## rplI, 50S ribosomal protein L9, Rhizobium favelukesii

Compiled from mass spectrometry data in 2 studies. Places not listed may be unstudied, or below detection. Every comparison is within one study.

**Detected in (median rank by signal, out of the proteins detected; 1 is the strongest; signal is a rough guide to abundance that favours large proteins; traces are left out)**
  cultured cells — rank 160 of 3300 (1 study)

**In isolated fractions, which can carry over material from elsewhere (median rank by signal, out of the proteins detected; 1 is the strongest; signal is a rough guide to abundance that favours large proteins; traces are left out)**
  cultured cells, membranes — rank 150 of 2800 (1 study)
  cultured cells, cytosol — rank 140 of 1800 (1 study)